# Pyruvate dehydrogenase E1 component subunit alpha, somatic form, mitochondrial (PDHA1), Bos taurus

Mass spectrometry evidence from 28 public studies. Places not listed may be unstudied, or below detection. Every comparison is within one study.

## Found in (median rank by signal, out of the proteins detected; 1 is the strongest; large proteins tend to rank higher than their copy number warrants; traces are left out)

sperm — rank 120 of 2500 (1 study)
kidney — rank 300 of 5200 (1 study)
longissimus thoracis muscle — rank 150 of 600 (1 study)
skeletal muscle — rank 150 of 580 (2 studies, 130 to 170)
cerebral cortex — rank 240 of 1200 (1 study)
8-12 cell embryo — rank 280 of 1600 (1 study)
blastocyst — rank 330 of 2200 (2 studies, 280 to 380)
arcuate nucleus — rank 470 of 4300 (1 study)
oocytes — rank 210 of 840 (1 study)
embryo — rank 310 of 1700 (1 study)
myoblasts — rank 510 of 4800 (1 study)
rumen epithelium — rank 460 of 3000 (1 study)
4-6 cell embryo — rank 350 of 1600 (1 study)
granulosa cells — rank 570 of 4100 (1 study)
anterior pituitary — rank 570 of 3800 (1 study)
corpus luteum — rank 500 of 1700 (1 study)
submandibular gland — rank 680 of 3100 (1 study)
rumen wall — rank 310 of 560 (1 study)
cumulus cells — rank 820 of 2100 (1 study)
soft palate epithelial cells (Bos taurus with Foot-and-mouth disease virus) — rank 920 of 2400 (1 study)
MDBK cells (Bos taurus with Caprine alphaherpesvirus 1) — rank 1100 of 3100 (1 study)
MDBK cells — rank 1100 of 3100 (1 study)
testis — rank 1300 of 4400 (1 study)
milk somatic cells — rank 850 of 1500 (1 study)
endometrial epithelial cells — rank 1000 of 1700 (1 study)
peripheral blood lymphocytes — rank 1100 of 1900 (1 study)

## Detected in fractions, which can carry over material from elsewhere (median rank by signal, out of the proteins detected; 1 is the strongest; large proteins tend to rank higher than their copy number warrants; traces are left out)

heart, mitochondria — rank 32 of 3500 (1 study)
retinal rod outer segment discs, membranes — rank 98 of 380 (1 study)
rod outer segments, membranes — rank 560 of 2900 (1 study)

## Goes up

estrous cycle day 8-12 vs day 5-7 — corpus luteum of German Fleckvieh dairy cows — 1.8-fold (n=8)
pregnancy month >7 vs month 1-2 — corpus luteum of German Fleckvieh dairy cows — 1.7-fold (n=8)
conventional differentiation medium vs undifferentiated myoblasts in myoblast medium — primary bovine myoblast lines derived from skeletal muscle and expanded in culture — 1.7-fold (n=2)